## Ndc1 Nucleoporin Ndc1, Drosophila melanogaster

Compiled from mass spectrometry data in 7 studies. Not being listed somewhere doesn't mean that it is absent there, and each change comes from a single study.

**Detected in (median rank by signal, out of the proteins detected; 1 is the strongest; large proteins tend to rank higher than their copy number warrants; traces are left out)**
S2R+ cells  rank 1700 of 4200 (1 study)
prepupa  rank 2300 of 6900 (1 study)
larva  rank 2500 of 5100 (2 studies, 1800 to 3200)

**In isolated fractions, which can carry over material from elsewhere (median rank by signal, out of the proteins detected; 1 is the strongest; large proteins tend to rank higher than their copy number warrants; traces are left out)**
embryo, nuclear matrix  rank 98 of 1300 (1 study)
Kc167 cells, nucleus  rank 550 of 3600 (1 study)
embryo, nucleus  rank 570 of 3600 (1 study)

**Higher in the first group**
dissected guts of adult male Drosophila melanogaster; P. entomophila infection (6 h) vs uninfected: 1.9x (n=5)
dissected guts of adult male Drosophila melanogaster; P. entomophila infection (16 h) vs uninfected: 1.9x (n=5)
Drosophila S2R+ cells; Virilizer knockdown vs lacZ control knockdown: 1.5x (n=4)